Caskin-2 (CASKIN2) in Homo sapiens (entries 1 to 159 of 319)

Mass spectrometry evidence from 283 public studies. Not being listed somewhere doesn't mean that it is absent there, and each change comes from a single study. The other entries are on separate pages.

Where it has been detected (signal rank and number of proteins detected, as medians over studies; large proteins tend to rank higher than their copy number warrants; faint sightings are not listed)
T-ALL cells — rank 860 of 7500 (1 study)
iPSC-derived neural stem cells (Homo sapiens with Dengue virus) — rank 450 of 1500 (1 study)
iPSC-derived neural stem cells (Homo sapiens with Zika virus) — rank 540 of 1500 (1 study)
HEL cells — rank 1100 of 5500 (1 study)
iPSC-derived astrocytes (Homo sapiens with JC polyomavirus) — rank 1300 of 7600 (1 study)
iPSC-derived neural stem cells — rank 590 of 1500 (1 study)
medulla oblongata — rank 1300 of 2900 (1 study)
kidney tubulointerstitium — rank 2100 of 6800 (1 study)
pancreatic neuroendocrine neoplasm — rank 2100 of 7000 (1 study)
SK-BR-3 cells — rank 2000 of 5600 (1 study)
glomerulus — rank 1100 of 1800 (2 studies, 1000 to 1300)
SEM cells — rank 2500 of 8100 (1 study)
EBC-1 cells — rank 2300 of 7100 (1 study)
kidney tubules — rank 2000 of 5000 (1 study)
D283 Med cells — rank 2800 of 9600 (1 study)
BT-20 cells — rank 2700 of 8100 (1 study)
HFFF2 cells (Homo sapiens with Human betaherpesvirus 5) — rank 2600 of 6800 (1 study)
HFFF2 cells — rank 2500 of 6700 (1 study)
melanoma tumor — rank 1600 of 2700 (1 study)
liver sinusoidal endothelial cells — rank 2700 of 6800 (1 study)
anus — rank 1600 of 2600 (1 study)
breast tumor — rank 2700 of 6700 (1 study)
brain — rank 2300 of 4700 (3 studies, 1100 to 3200)
SKOV3-IP1 cells — rank 2700 of 6300 (1 study)
SaOS-2 cells — rank 2500 of 5400 (2 studies, 2300 to 2800)
1321N1 cells — rank 3600 of 11000 (1 study)
Kasumi-1 cells — rank 2300 of 4300 (2 studies, 2100 to 2500)
MAST109 cells — rank 3300 of 8700 (1 study)
gastric cancer cell lines — rank 3100 of 7500 (1 study)
embryoid bodies — rank 3100 of 7200 (1 study)
MCF7-TR cells — rank 2000 of 3100 (1 study)
T47D cells — rank 2900 of 6200 (2 studies, 2800 to 2900)
A-498 cells — rank 3200 of 7400 (1 study)
NB1 cells — rank 3400 of 8300 (2 studies, 2400 to 4400)
MDA-MB-468 cells — rank 3100 of 6700 (3 studies, 2900 to 4800)
A549 cells (Homo sapiens with Influenza A virus) — rank 3500 of 8600 (3 studies, 3100 to 5600)
iPSC-derived astrocytes — rank 2700 of 5200 (1 study)
induced neurons — rank 3300 of 7800 (2 studies, 88 to 6600)
THP-1 cells — rank 3300 of 7100 (1 study)
BeWo b30 cells — rank 2300 of 3300 (1 study)
kidney tubular epithelial cells — rank 3800 of 9200 (1 study)
MCF-7 cells — rank 3400 of 7200 (13 studies, middle half 2600 to 4100)
MD55A3 cells — rank 3500 of 7700 (1 study)
adrenal gland — rank 3400 of 6900 (2 studies, 3200 to 3500)
MOLT-4 cells — rank 3000 of 5600 (2 studies, 2300 to 3700)
Mast97 cells — rank 3800 of 8700 (1 study)
AsPC-1 cells — rank 3300 of 6700 (1 study)
cerebral cortex — rank 3100 of 5600 (1 study)
SW620 cells — rank 3500 of 7300 (2 studies, 2300 to 4700)
MDA-MB-231-LM2 cells — rank 3100 of 5600 (1 study)
Ishikawa cells — rank 3400 of 6800 (1 study)
hippocampus — rank 2900 of 4800 (1 study)
MDA-MB-231 cells — rank 3400 of 6600 (9 studies, middle half 2900 to 4600)
A2780 cells — rank 3600 of 7600 (2 studies, 3400 to 3800)
glioma stem cells — rank 3800 of 8500 (2 studies, 3600 to 4100)
SK-MEL-147 cells — rank 3800 of 8000 (1 study)
K029A cells — rank 3400 of 6600 (1 study)
HCCLM3 cells — rank 3200 of 5800 (1 study)
HaCaT cells (Homo sapiens with Human alphaherpesvirus 1) — rank 3400 of 6600 (1 study)
lentoid bodies — rank 4000 of 8700 (1 study)
SUM159PT cells — rank 3400 of 6400 (2 studies, 3300 to 3600)
kidney cortex — rank 3400 of 6200 (1 study)
tumor — rank 3400 of 6200 (1 study)
KBM-7 cells — rank 3800 of 7500 (1 study)
liver spheroids — rank 3300 of 5900 (1 study)
dermal microvascular endothelial cells — rank 3500 of 6500 (1 study)
induced pluripotent stem cells — rank 3900 of 8000 (5 studies, 2800 to 5200)
skin fibroblasts — rank 3700 of 7300 (2 studies, 3100 to 4400)
HaCaT cells — rank 4000 of 8400 (3 studies, 3900 to 5000)
MCF7 and T47D cells — rank 3800 of 7400 (1 study)
Jurkat cells — rank 3800 of 7600 (6 studies, 1900 to 5000)
BT-549 cells — rank 3700 of 7200 (2 studies, 2800 to 4700)
LM2 cells — rank 3800 of 7400 (1 study)
1BR3-hTERT cells — rank 3800 of 7400 (1 study)
mesenchymal stem cells — rank 3700 of 6900 (2 studies, 2900 to 4500)
embryonic stem cells — rank 4300 of 9300 (2 studies, 3300 to 5300)
prefrontal cortex — rank 4100 of 8500 (1 study)
KCNR cells — rank 4200 of 8700 (1 study)
BT-474 cells — rank 4000 of 7700 (2 studies, 3000 to 4900)
WM239A cells — rank 3800 of 7200 (1 study)
Huh7 cells — rank 4100 of 8200 (5 studies, 3300 to 6600)
medulloblastoma — rank 4100 of 8200 (1 study)
iPSC-derived retinal pigment epithelium — rank 4000 of 7600 (1 study)
right atrium — rank 3300 of 5200 (1 study)
foreskin fibroblasts — rank 3900 of 7200 (1 study)
Hs 578T cells — rank 3400 of 5500 (1 study)
PC-3 cells — rank 4000 of 7500 (5 studies, 1900 to 5900)
medulloblastoma tumor — rank 4200 of 8300 (1 study)
Huh7 cells (Homo sapiens with MERS coronavirus) — rank 3800 of 6900 (1 study)
iPSC-derived cardiomyocytes — rank 4300 of 8800 (2 studies, 3800 to 4800)
A549-ACE2 cells (Homo sapiens with Severe acute respiratory syndrome coronavirus 2) — rank 3700 of 6300 (1 study)
MRC-5 cells — rank 3600 of 5900 (1 study)
metastatic pancreatic ductal adenocarcinoma tumor — rank 3900 of 7000 (1 study)
A549-hACE2 cells (Homo sapiens with Severe acute respiratory syndrome coronavirus 2) — rank 3900 of 6700 (1 study)
hESC-derived organoids — rank 4000 of 7200 (1 study)
lung — rank 4700 of 9800 (2 studies, 4200 to 5100)
liver — rank 3300 of 4800 (3 studies, 710 to 5100)
MRC-5 cells (Homo sapiens with Simian adenovirus Y25 with Severe acute respiratory syndrome coronavirus 2) — rank 3700 of 5900 (1 study)
lung endothelial cells — rank 4400 of 8500 (1 study)
A549 cells — rank 4200 of 7700 (12 studies, middle half 3600 to 4800)
A549-hACE2 cells — rank 3900 of 6700 (1 study)
HCT116 cells — rank 4200 of 7600 (10 studies, middle half 3400 to 4400)
endothelial colony forming cells — rank 4400 of 8300 (1 study)
EA.hy926 cells — rank 4300 of 7900 (2 studies, 3500 to 5100)
A549-ACE2 cells — rank 3800 of 6300 (1 study)
BJ-5ta cells — rank 3900 of 6400 (1 study)
kidney endothelial cells — rank 4500 of 8500 (1 study)
LX-2 cells — rank 4200 of 7300 (2 studies, 3400 to 4900)
mesangial cells — rank 4000 of 6800 (1 study)
HT-29 cells — rank 4500 of 8300 (4 studies, 2000 to 6200)
HEK293T cells — rank 4300 of 7600 (11 studies, middle half 3300 to 5000)
K562 cells — rank 4500 of 8200 (4 studies, 3900 to 5200)
renal proximal tubular epithelial cells — rank 4300 of 7500 (1 study)
glioblastoma cells — rank 4600 of 8700 (2 studies, 4100 to 5100)
HFFF-TERT fibroblasts (Homo sapiens with Human betaherpesvirus 5) — rank 4200 of 7000 (2 studies, 4100 to 4200)
Panc 10.05 cells — rank 3700 of 5500 (1 study)
NALM-6 cells — rank 4500 of 8100 (1 study)
HEK293 cells — rank 4200 of 7100 (7 studies, 2200 to 5000)
renal proximal tubular epithelial cells (Homo sapiens with BK polyomavirus) — rank 4300 of 7500 (1 study)
MM6 cells — rank 3900 of 5900 (1 study)
blastocyst — rank 3800 of 5800 (1 study)
ARPE-19 cells — rank 4600 of 8300 (1 study)
iPSC-derived endothelial cells — rank 4200 of 6700 (1 study)
articular chondrocytes — rank 4300 of 7200 (1 study)
pancreatic islets — rank 4200 of 6900 (1 study)
LPS141 cells — rank 4200 of 6600 (1 study)
MFM223 and MDA-MB-231 cells — rank 4300 of 6900 (1 study)
RKO cells — rank 4400 of 7300 (3 studies, 2100 to 5000)
osteosarcoma cells — rank 4300 of 7100 (1 study)
retinal pigment epithelium — rank 4300 of 7100 (1 study)
SW480 cells — rank 4800 of 8500 (3 studies, 2400 to 5300)
SH-SY5Y cells — rank 4800 of 8600 (8 studies, middle half 4100 to 4900)
fibroblasts (Homo sapiens with Murine respirovirus) — rank 4400 of 7300 (1 study)
LS180 cells — rank 5400 of 11000 (1 study)
SK-N-BE(2) cells — rank 4500 of 7600 (1 study)
bone marrow mesenchymal stem cells — rank 4400 of 7100 (1 study)
HUVEC — rank 4500 of 7500 (4 studies, 3300 to 5000)
OV81.2 cells — rank 4400 of 7200 (1 study)
SW1990 cells — rank 4400 of 7000 (1 study)
giant cell tumor of bone cells — rank 4400 of 7000 (1 study)
GP2d cells — rank 4100 of 6200 (1 study)
A375 cells — rank 4800 of 8100 (3 studies, 4400 to 5500)
SK-MEL-28 cells — rank 5500 of 11000 (1 study)
Ewing sarcoma cells — rank 4600 of 7300 (1 study)
MEL202 R625G-DEG cells — rank 4800 of 7900 (1 study)
HAP1 cells — rank 4500 of 7100 (1 study)
fibroblasts — rank 4500 of 7000 (2 studies, 4400 to 4500)
white matter — rank 4400 of 6900 (1 study)
A431 cells — rank 4800 of 7900 (1 study)
pancreatic tumor — rank 4900 of 8200 (2 studies, 4200 to 5500)
valve interstitial cells — rank 4700 of 7600 (1 study)
osteoblasts — rank 4500 of 7100 (1 study)
Calu-3 cells (Homo sapiens with Severe acute respiratory syndrome coronavirus 2) — rank 4700 of 7400 (1 study)
cardiac endothelial cells — rank 5000 of 8400 (1 study)
mammary xenograft tumor (Homo sapiens with Mus musculus) — rank 4900 of 8100 (1 study)
prostate cancer cells — rank 5300 of 9600 (1 study)
TIG-3 cells — rank 4500 of 6700 (1 study)
fibroblasts (Homo sapiens with Human betaherpesvirus 5) — rank 4500 of 6900 (1 study)
MCF10A cells — rank 4800 of 7500 (2 studies, 3100 to 6400)